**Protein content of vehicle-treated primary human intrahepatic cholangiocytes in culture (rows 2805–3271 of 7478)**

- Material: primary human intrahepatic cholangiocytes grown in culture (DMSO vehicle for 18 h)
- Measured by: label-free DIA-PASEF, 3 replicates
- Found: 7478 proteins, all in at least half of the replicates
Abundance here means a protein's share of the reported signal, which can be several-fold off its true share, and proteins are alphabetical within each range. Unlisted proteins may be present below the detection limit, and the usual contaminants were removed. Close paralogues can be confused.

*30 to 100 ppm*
gene	description
AAR2	Protein AAR2 homolog
AARS2	Alanine--tRNA ligase, mitochondrial
AASS	Alpha-aminoadipic semialdehyde synthase, mitochondrial
ABAT	4-aminobutyrate aminotransferase, mitochondrial
ABHD12	Lysophosphatidylserine lipase ABHD12
ABR	Active breakpoint cluster region-related protein
ACAA2	3-ketoacyl-CoA thiolase, mitochondrial
ACOT1	Acyl-coenzyme A thioesterase 1
ADGRE5	Adhesion G protein-coupled receptor E5
ADGRG6	Adhesion G-protein coupled receptor G6
AFAP1	Actin filament-associated protein 1
AFDN	Afadin
AGPAT1	1-acyl-sn-glycerol-3-phosphate acyltransferase alpha
AKR1C1	Aldo-keto reductase family 1 member C1
ALDH1A1	Aldehyde dehydrogenase 1A1
ALDH3B1	Aldehyde dehydrogenase family 3 member B1
ALDH4A1	Delta-1-pyrroline-5-carboxylate dehydrogenase, mitochondrial
ANKRD52	Serine/threonine-protein phosphatase 6 regulatory ankyrin repeat subunit C
APOE	Apolipoprotein E
APOO	MICOS complex subunit MIC26
ARAF	Serine/threonine-protein kinase A-Raf
ARFGAP3	ADP-ribosylation factor GTPase-activating protein 3
ARFGEF1	Brefeldin A-inhibited guanine nucleotide-exchange protein 1
ARFGEF2	Brefeldin A-inhibited guanine nucleotide-exchange protein 2
ARHGAP10	Rho GTPase-activating protein 10
ARHGEF18	Rho guanine nucleotide exchange factor 18
ARL6IP4	ADP-ribosylation factor-like protein 6-interacting protein 4
ARMC8	Armadillo repeat-containing protein 8
ARMCX3	Armadillo repeat-containing X-linked protein 3
ASAP2	Arf-GAP with SH3 domain, ANK repeat and PH domain-containing protein 2
ATAD3B	ATPase family AAA domain-containing protein 3B
ATG16L1	Autophagy-related protein 16-1
ATG5	Autophagy protein 5
ATP2C1	Calcium-transporting ATPase type 2C member 1
ATP6V0C	V-type proton ATPase 16 kDa proteolipid subunit c
ATP6V1D	V-type proton ATPase subunit D
ATRX	Transcriptional regulator ATRX
AUP1	Lipid droplet-regulating VLDL assembly factor AUP1
AVEN	Cell death regulator Aven
B4GALT1	Beta-1,4-galactosyltransferase 1
BAG4	BAG family molecular chaperone regulator 4
BAG5	BAG family molecular chaperone regulator 5
BAZ1B	Tyrosine-protein kinase BAZ1B
BCAR1	Breast cancer anti-estrogen resistance protein 1
BCKDHB	2-oxoisovalerate dehydrogenase subunit beta, mitochondrial
BCO2	Carotenoid-cleaving dioxygenase, mitochondrial
BCS1L	Mitochondrial chaperone BCS1
BMP2K	BMP-2-inducible protein kinase
BPNT1	3'(2'),5'-bisphosphate nucleotidase 1
BST2	Bone marrow stromal antigen 2
C11orf98	Uncharacterized protein C11orf98
C8orf33	UPF0488 protein C8orf33
CALCOCO1	Calcium-binding and coiled-coil domain-containing protein 1
CALCOCO2	Calcium-binding and coiled-coil domain-containing protein 2
CC2D1A	Coiled-coil and C2 domain-containing protein 1A
CCAR1	Cell division cycle and apoptosis regulator protein 1
CCDC22	Coiled-coil domain-containing protein 22
CCDC25	Coiled-coil domain-containing protein 25
CCDC43	Coiled-coil domain-containing protein 43
CD2BP2	CD2 antigen cytoplasmic tail-binding protein 2
CDC16	Cell division cycle protein 16 homolog
CDC23	Cell division cycle protein 23 homolog
CDK17	Cyclin-dependent kinase 17
CDK2	Cyclin-dependent kinase 2
CEBPZ	CCAAT/enhancer-binding protein zeta
CHMP7	Charged multivesicular body protein 7
CHTOP	Chromatin target of PRMT1 protein
CIP2A	Protein CIP2A
CLPB	Mitochondrial disaggregase
CLPX	ATP-dependent clpX-like chaperone, mitochondrial
CNPY4	Protein canopy homolog 4
CNTNAP1	Contactin-associated protein 1
COA3	Cytochrome c oxidase assembly factor 3 homolog, mitochondrial
COA4	Cytochrome c oxidase assembly factor 4 homolog, mitochondrial
COG1	Conserved oligomeric Golgi complex subunit 1
COMMD3	COMM domain-containing protein 3
COMMD4	COMM domain-containing protein 4
COMMD6	COMM domain-containing protein 6
COPS7B	COP9 signalosome complex subunit 7b
CPSF2	Cleavage and polyadenylation specificity factor subunit 2
CPT1A	Carnitine O-palmitoyltransferase 1, liver isoform
CRAT	Carnitine O-acetyltransferase
CREB1	Cyclic AMP-responsive element-binding protein 1
CRELD2	Protein disulfide isomerase CRELD2
CRIP2	Cysteine-rich protein 2
CSNK1E	Casein kinase I isoform epsilon
CST3	Cystatin-C
CTBP2	C-terminal-binding protein 2
CTIF	CBP80/20-dependent translation initiation factor
CTNNA2	Catenin alpha-2
CYP1B1	Cytochrome P450 1B1
CYTH2	Cytohesin-2
DAPK3	Death-associated protein kinase 3
DCAF7	DDB1- and CUL4-associated factor 7
DCAF8	DDB1- and CUL4-associated factor 8
DCPS	m7GpppX diphosphatase
DCTD	Deoxycytidylate deaminase
DCUN1D1	DCN1-like protein 1
DDAH2	Putative hydrolase DDAH2
DDX20	Probable ATP-dependent RNA helicase DDX20
DDX47	Probable ATP-dependent RNA helicase DDX47
DENND10	DENN domain-containing protein 10
DHPS	Deoxyhypusine synthase
DHRS4	Dehydrogenase/reductase SDR family member 4
DHX29	ATP-dependent RNA helicase DHX29
DHX33	ATP-dependent RNA helicase DHX33
DIDO1	Death-inducer obliterator 1
DIS3L2	DIS3-like exonuclease 2
DLG1	Disks large homolog 1
DNAJB12	DnaJ homolog subfamily B member 12
DNAJC1	DnaJ homolog subfamily C member 1
DNAJC16	DnaJ homolog subfamily C member 16
DNM3	Dynamin-3
DNMBP	Dynamin-binding protein
DNMT1	DNA (cytosine-5)-methyltransferase 1
DOCK7	Dedicator of cytokinesis protein 7
DOHH	Deoxyhypusine hydroxylase
DPF2	Zinc finger protein ubi-d4
DPP7	Dipeptidyl peptidase 2
DPY19L1	Protein C-mannosyl-transferase DPY19L1
DRAP1	Dr1-associated corepressor
DTX3L	E3 ubiquitin-protein ligase DTX3L
DUSP23	Dual specificity protein phosphatase 23
DYNLT1	Dynein light chain Tctex-type 1
EBP	3-beta-hydroxysteroid-Delta(8),Delta(7)-isomerase
EDEM3	ER degradation-enhancing alpha-mannosidase-like protein 3
EIF2AK4	eIF-2-alpha kinase GCN2
EIF2B2	Translation initiation factor eIF2B subunit beta
EIF5A2	Eukaryotic translation initiation factor 5A-2
ELAC2	Zinc phosphodiesterase ELAC protein 2
EMC10	ER membrane protein complex subunit 10
ERCC2	General transcription and DNA repair factor IIH helicase subunit XPD
ERGIC3	Endoplasmic reticulum-Golgi intermediate compartment protein 3
ESF1	ESF1 homolog
EXOC1	Exocyst complex component 1
EXOC2	Exocyst complex component 2
EXOC3	Exocyst complex component 3
EXOC8	Exocyst complex component 8
EXOSC1	Exosome complex component CSL4
EXOSC10	Exosome complex component 10
EXOSC3	Exosome complex component RRP40
EXOSC7	Exosome complex component RRP42
FAM114A2	Protein FAM114A2
FAM120B	Constitutive coactivator of peroxisome proliferator-activated receptor gamma
FAM193A	Protein FAM193A
FAR1	Fatty acyl-CoA reductase 1
FASTKD2	FAST kinase domain-containing protein 2, mitochondrial
FBLIM1	Filamin-binding LIM protein 1
FBN1	Fibrillin-1
FBXO22	F-box only protein 22
FDX1	Adrenodoxin, mitochondrial
FHIP2A	FHF complex subunit HOOK interacting protein 2A
FILIP1L	Filamin A-interacting protein 1-like
FNTB	Protein farnesyltransferase subunit beta
FXN	Frataxin, mitochondrial
GABPA	GA-binding protein alpha chain
GALNT10	Polypeptide N-acetylgalactosaminyltransferase 10
GALNT7	N-acetylgalactosaminyltransferase 7
GATD3	Glutamine amidotransferase-like class 1 domain-containing protein 3, mitochondrial
GDAP1	Ganglioside-induced differentiation-associated protein 1
GFM2	Ribosome-releasing factor 2, mitochondrial
GHITM	Growth hormone-inducible transmembrane protein
GOLGB1	Golgin subfamily B member 1
GOLPH3L	Golgi phosphoprotein 3-like
GOSR1	Golgi SNAP receptor complex member 1
GOSR2	Golgi SNAP receptor complex member 2
GPAA1	GPI-anchor transamidase component GPAA1
GPC6	Glypican-6
GPCPD1	Glycerophosphocholine phosphodiesterase GPCPD1
GPR107	Protein GPR107
GRIPAP1	GRIP1-associated protein 1
GSPT2	Eukaryotic peptide chain release factor GTP-binding subunit ERF3B
GTF3C1	General transcription factor 3C polypeptide 1
GTF3C3	General transcription factor 3C polypeptide 3
H1-4	Histone H1.4
HGF	Hepatocyte growth factor
HMGCL	Hydroxymethylglutaryl-CoA lyase, mitochondrial
HS2ST1	Heparan sulfate 2-O-sulfotransferase 1
IAH1	Isoamyl acetate-hydrolyzing esterase 1 homolog
IDH3B	Isocitrate dehydrogenase [NAD] subunit beta, mitochondrial
IFITM2	Interferon-induced transmembrane protein 2
IFT122	Intraflagellar transport protein 122 homolog
IFT25	Intraflagellar transport protein 25 homolog
IKBKB	Inhibitor of nuclear factor kappa-B kinase subunit beta
IL18R1	Interleukin-18 receptor 1
INTS9	Integrator complex subunit 9
ISYNA1	Inositol-3-phosphate synthase 1
ITM2B	Integral membrane protein 2B
ITPR2	Inositol 1,4,5-trisphosphate-gated calcium channel ITPR2
ITPR3	Inositol 1,4,5-trisphosphate-gated calcium channel ITPR3
ITPRID2	Protein ITPRID2
JAM3	Junctional adhesion molecule C
KDSR	3-ketodihydrosphingosine reductase
KIF13B	Kinesin-like protein KIF13B
KIFBP	KIF-binding protein
KLC2	Kinesin light chain 2
LANCL2	LanC-like protein 2
LAS1L	Ribosomal biogenesis protein LAS1L
LCMT1	Leucine carboxyl methyltransferase 1
LGALS8	Galectin-8
LIG3	DNA ligase 3
LIMK1	LIM domain kinase 1
LSM1	U6 snRNA-associated Sm-like protein LSm1
LYRM7	Complex III assembly factor LYRM7
MAK16	Protein MAK16 homolog
MAP2	Microtubule-associated protein 2
MAP3K7	Mitogen-activated protein kinase kinase kinase 7
MARK3	MAP/microtubule affinity-regulating kinase 3
MEA1	Male-enhanced antigen 1
MED15	Mediator of RNA polymerase II transcription subunit 15
METTL1	tRNA (guanine-N(7)-)-methyltransferase
METTL26	Methyltransferase-like 26
METTL3	N(6)-adenosine-methyltransferase catalytic subunit METTL3
METTL5	rRNA N(6)-adenosine-methyltransferase METTL5
METTL9	Protein-L-histidine N-pros-methyltransferase
MLF2	Myeloid leukemia factor 2
MOCS2	Molybdopterin synthase catalytic subunit
MORF4L1	Mortality factor 4-like protein 1
MPP1	55 kDa erythrocyte membrane protein
MRPL14	Large ribosomal subunit protein uL14m
MRPL4	Large ribosomal subunit protein uL4m
MRPL45	Large ribosomal subunit protein mL45
MRPL46	Large ribosomal subunit protein mL46
MRPL49	Large ribosomal subunit protein mL49
MRPS11	Small ribosomal subunit protein uS11m
MRPS2	Small ribosomal subunit protein uS2m
MRPS28	Small ribosomal subunit protein bS1m
MRPS5	Small ribosomal subunit protein uS5m
MSH6	DNA mismatch repair protein Msh6
MSI2	RNA-binding protein Musashi homolog 2
MSRB3	Methionine-R-sulfoxide reductase B3
MSTO1	Protein misato homolog 1
MT-ND4	NADH-ubiquinone oxidoreductase chain 4
MTMR6	Phosphatidylinositol-3,5-bisphosphate 3-phosphatase MTMR6
MTR	Methionine synthase
MYO5A	Unconventional myosin-Va
NAA20	N-alpha-acetyltransferase 20
NADSYN1	Glutamine-dependent NAD(+) synthetase
NCAM2	Neural cell adhesion molecule 2
NCAPH	Condensin complex subunit 2
NCBP2	Nuclear cap-binding protein subunit 2
NDRG3	Protein NDRG3
NDUFA11	NADH dehydrogenase [ubiquinone] 1 alpha subcomplex subunit 11
NDUFAF3	NADH dehydrogenase [ubiquinone] 1 alpha subcomplex assembly factor 3
NEDD4L	E3 ubiquitin-protein ligase NEDD4-like
NEK7	Serine/threonine-protein kinase Nek7
NEK9	Serine/threonine-protein kinase Nek9
NEU1	Sialidase-1
NFKB2	Nuclear factor NF-kappa-B p100 subunit
NFYB	Nuclear transcription factor Y subunit beta
NIBAN1	Protein Niban 1
NLE1	Notchless protein homolog 1
NMNAT1	Nicotinamide/nicotinic acid mononucleotide adenylyltransferase 1
NOC2L	Nucleolar complex protein 2 homolog
NOP14	Nucleolar protein 14
NOP9	Nucleolar protein 9
NPM3	Nucleoplasmin-3
NUBP1	Cytosolic Fe-S cluster assembly factor NUBP1
NUDT19	Acyl-coenzyme A diphosphatase NUDT19
NUDT2	Bis(5'-nucleosyl)-tetraphosphatase [asymmetrical]
NUDT9	ADP-ribose pyrophosphatase, mitochondrial
NUMBL	Numb-like protein
NUP35	Nucleoporin NUP35
NUP62	Nuclear pore glycoprotein p62
OGFR	Opioid growth factor receptor
OGT	UDP-N-acetylglucosamine--peptide N-acetylglucosaminyltransferase 110 kDa subunit
OPTN	Optineurin
OS9	Protein OS-9
OSGEP	tRNA N6-adenosine threonylcarbamoyltransferase
PAAF1	Proteasomal ATPase-associated factor 1
PAFAH1B3	Platelet-activating factor acetylhydrolase IB subunit alpha1
PANX1	Pannexin-1
PARN	Poly(A)-specific ribonuclease PARN
PAXX	Protein PAXX
PBX2	Pre-B-cell leukemia transcription factor 2
PCM1	Pericentriolar material 1 protein
PDE5A	cGMP-specific 3',5'-cyclic phosphodiesterase
PDE6D	Retinal rod rhodopsin-sensitive cGMP 3',5'-cyclic phosphodiesterase subunit delta
PDS5A	Sister chromatid cohesion protein PDS5 homolog A
PEPD	Xaa-Pro dipeptidase
PEX11B	Peroxisomal membrane protein 11B
PHC2	Polyhomeotic-like protein 2
PIGS	GPI-anchor transamidase component PIGS
PIP5K1A	Phosphatidylinositol 4-phosphate 5-kinase type-1 alpha
PITPNA	Phosphatidylinositol transfer protein alpha isoform
PKP2	Plakophilin-2
PLCB1	1-phosphatidylinositol 4,5-bisphosphate phosphodiesterase beta-1
PLCB3	1-phosphatidylinositol 4,5-bisphosphate phosphodiesterase beta-3
PLEKHO2	Pleckstrin homology domain-containing family O member 2
PLSCR3	Phospholipid scramblase 3
PNO1	RNA-binding protein PNO1
PNPO	Pyridoxine-5'-phosphate oxidase
POGLUT1	Protein O-glucosyltransferase 1
POLR1F	DNA-directed RNA polymerase I subunit RPA43
POLR1G	DNA-directed RNA polymerase I subunit RPA34
POLR2E	DNA-directed RNA polymerases I, II, and III subunit RPABC1
POLR2J	DNA-directed RNA polymerase II subunit RPB11-a
PPCS	Phosphopantothenate--cysteine ligase
PPM1F	Protein phosphatase 1F
PPP1R12C	Protein phosphatase 1 regulatory subunit 12C
PPP1R2	Protein phosphatase inhibitor 2
PPP1R9B	Neurabin-2
PPP6C	Serine/threonine-protein phosphatase 6 catalytic subunit
PRKACA	cAMP-dependent protein kinase catalytic subunit alpha
PRKAG2	5'-AMP-activated protein kinase subunit gamma-2
PRKD1	Serine/threonine-protein kinase D1
PRKRA	Interferon-inducible double-stranded RNA-dependent protein kinase activator A
PRMT3	Protein arginine N-methyltransferase 3
PRNP	Major prion protein
PROCR	Endothelial protein C receptor
PRPSAP1	Phosphoribosyl pyrophosphate synthase-associated protein 1
PSMD10	26S proteasome non-ATPase regulatory subunit 10
PSME4	Proteasome activator complex subunit 4
PTDSS1	Phosphatidylserine synthase 1
PTRH2	Peptidyl-tRNA hydrolase 2, mitochondrial
PTS	6-pyruvoyl tetrahydrobiopterin synthase
PTX3	Pentraxin-related protein PTX3
PVR	Poliovirus receptor
PXK	PX domain-containing protein kinase-like protein
QDPR	Dihydropteridine reductase
QRICH1	Transcriptional regulator QRICH1
R3HCC1	R3H and coiled-coil domain-containing protein 1
RAB11FIP1	Rab11 family-interacting protein 1
RAB12	Ras-related protein Rab-12
RAB4A	Ras-related protein Rab-4A
RABGAP1	Rab GTPase-activating protein 1
RANBP9	Ran-binding protein 9
RAPGEF2	Rap guanine nucleotide exchange factor 2
RBBP9	Serine hydrolase RBBP9
RBM15	RNA-binding protein 15
RBMS2	RNA-binding motif, single-stranded-interacting protein 2
RCL1	RNA 3'-terminal phosphate cyclase-like protein
RCOR1	REST corepressor 1
RGS10	Regulator of G-protein signaling 10
RIDA	2-iminobutanoate/2-iminopropanoate deaminase
RIGI	Antiviral innate immune response receptor RIG-I
RIPK1	Receptor-interacting serine/threonine-protein kinase 1
RIPOR1	Rho family-interacting cell polarization regulator 1
RNASET2	Ribonuclease T2
RNF31	E3 ubiquitin-protein ligase RNF31
ROBO1	Roundabout homolog 1
ROCK1	Rho-associated protein kinase 1
RPA3	Replication protein A 14 kDa subunit
RPF2	Ribosome production factor 2 homolog
RRP1B	Ribosomal RNA processing protein 1 homolog B
RWDD1	RWD domain-containing protein 1
RWDD4	RWD domain-containing protein 4
SACM1L	Phosphatidylinositol-3-phosphatase SAC1
SARM1	NAD(+) hydrolase SARM1
SARS2	Serine--tRNA ligase, mitochondrial
SART1	U4/U6.U5 tri-snRNP-associated protein 1
SBF1	Myotubularin-related protein 5
SCAF8	SR-related and CTD-associated factor 8
SCFD2	Sec1 family domain-containing protein 2
SCYL2	SCY1-like protein 2
SDC4	Syndecan-4
SEC23B	Protein transport protein Sec23B
SEL1L	Protein sel-1 homolog 1
SEPTIN10	Septin-10
SEPTIN6	Septin-6
SF3B5	Splicing factor 3B subunit 5
SFT2D2	Vesicle transport protein SFT2B
SHC1	SHC-transforming protein 1
SHMT1	Serine hydroxymethyltransferase, cytosolic
SIGMAR1	Sigma non-opioid intracellular receptor 1
SIPA1L1	Signal-induced proliferation-associated 1-like protein 1
SLAIN2	SLAIN motif-containing protein 2
SLC30A7	Zinc transporter 7
SLC30A9	Proton-coupled zinc antiporter SLC30A9, mitochondrial
SLC31A1	High affinity copper uptake protein 1
SLC35A4	SLC35A4 upstream open reading frame protein
SLC38A10	Solute carrier family 38 member 10
SLC38A7	Sodium-coupled neutral amino acid transporter 7
SLC44A2	Choline transporter-like protein 2
SLC7A2	Cationic amino acid transporter 2
SLC7A5	Large neutral amino acids transporter small subunit 1
SLFN5	Schlafen family member 5
SMARCA1	SWI/SNF-related matrix-associated actin-dependent regulator of chromatin subfamily A member 1
SMC3	Structural maintenance of chromosomes protein 3
SMCHD1	Structural maintenance of chromosomes flexible hinge domain-containing protein 1
SMPD1	Sphingomyelin phosphodiesterase
SNRPD1	Small nuclear ribonucleoprotein Sm D1
SNX4	Sorting nexin-4
SOAT1	Sterol O-acyltransferase 1
SORBS3	Vinexin
SPATS2	Spermatogenesis-associated serine-rich protein 2
SREK1	Splicing regulatory glutamine/lysine-rich protein 1
SRSF5	Serine/arginine-rich splicing factor 5
SSH3	Protein phosphatase Slingshot homolog 3
SSU72	RNA polymerase II subunit A C-terminal domain phosphatase SSU72
STAU2	Double-stranded RNA-binding protein Staufen homolog 2
STK3	Serine/threonine-protein kinase 3
STRN4	Striatin-4
STX4	Syntaxin-4
SUN2	SUN domain-containing protein 2
SWAP70	Switch-associated protein 70
SYNJ2BP	Synaptojanin-2-binding protein
SYNPO	Synaptopodin
TANC1	Protein TANC1
TBK1	Serine/threonine-protein kinase TBK1
TBL1X	F-box-like/WD repeat-containing protein TBL1X
TCP11L1	T-complex protein 11-like protein 1
TEX10	Testis-expressed protein 10
THOC2	THO complex subunit 2
THUMPD1	THUMP domain-containing protein 1
TIMM8A	Mitochondrial import inner membrane translocase subunit Tim8 A
TKFC	Triokinase/FMN cyclase
TM9SF1	Transmembrane 9 superfamily member 1
TMEM30A	Cell cycle control protein 50A
TMEM51	Transmembrane protein 51
TNFRSF6B	Tumor necrosis factor receptor superfamily member 6B
TNIK	TRAF2 and NCK-interacting protein kinase
TOR1A	Torsin-1A
TP53RK	EKC/KEOPS complex subunit TP53RK
TRIM21	E3 ubiquitin-protein ligase TRIM21
TRIM22	E3 ubiquitin-protein ligase TRIM22
TRIM56	E3 ubiquitin-protein ligase TRIM56
TRIO	Triple functional domain protein
TRIQK	Triple QxxK/R motif-containing protein
TRMT1	tRNA (guanine(26)-N(2))-dimethyltransferase
TSC22D4	TSC22 domain family protein 4
TSNAX	Translin-associated protein X
TTPAL	Alpha-tocopherol transfer protein-like
TXNDC9	Thioredoxin domain-containing protein 9
UACA	Uveal autoantigen with coiled-coil domains and ankyrin repeats
UAP1L1	UDP-N-acetylhexosamine pyrophosphorylase-like protein 1
UBAP1	Ubiquitin-associated protein 1
UBE2C	Ubiquitin-conjugating enzyme E2 C
UBE2E2	Ubiquitin-conjugating enzyme E2 E2
UBE2Q2	Ubiquitin-conjugating enzyme E2 Q2
UBE3A	Ubiquitin-protein ligase E3A
UBE4B	Ubiquitin conjugation factor E4 B
UFC1	Ubiquitin-fold modifier-conjugating enzyme 1
UGCG	Ceramide glucosyltransferase
UQCR10	Cytochrome b-c1 complex subunit 9
USP39	Ubiquitin carboxyl-terminal hydrolase 39
UTP18	U3 small nucleolar RNA-associated protein 18 homolog
VAMP7	Vesicle-associated membrane protein 7
VIPAS39	Spermatogenesis-defective protein 39 homolog
VPS13C	Intermembrane lipid transfer protein VPS13C
VPS18	Vacuolar protein sorting-associated protein 18 homolog
VPS25	Vacuolar protein-sorting-associated protein 25
VPS26B	Vacuolar protein sorting-associated protein 26B
VPS28	Vacuolar protein sorting-associated protein 28 homolog
VPS33B	Vacuolar protein sorting-associated protein 33B
VTI1B	Vesicle transport through interaction with t-SNAREs homolog 1B
WASHC3	WASH complex subunit 3
WBP11	WW domain-binding protein 11
WDR26	WD repeat-containing protein 26
WDR33	pre-mRNA 3' end processing protein WDR33
WDR74	WD repeat-containing protein 74
WFS1	Wolframin
WNK1	Serine/threonine-protein kinase WNK1
XAB2	Pre-mRNA-splicing factor SYF1
XPNPEP3	Xaa-Pro aminopeptidase 3
XPO7	Exportin-7
XRCC1	DNA repair protein XRCC1
XRN1	5'-3' exoribonuclease 1
YIPF4	Protein YIPF4
YLPM1	YLP motif-containing protein 1
ZC3HC1	Zinc finger C3HC-type protein 1
ZDHHC13	Palmitoyltransferase ZDHHC13
ZFR	Zinc finger RNA-binding protein
ZFYVE16	Zinc finger FYVE domain-containing protein 16
ZFYVE26	Zinc finger FYVE domain-containing protein 26
ZNF428	Zinc finger protein 428
ZRANB2	Zinc finger Ran-binding domain-containing protein 2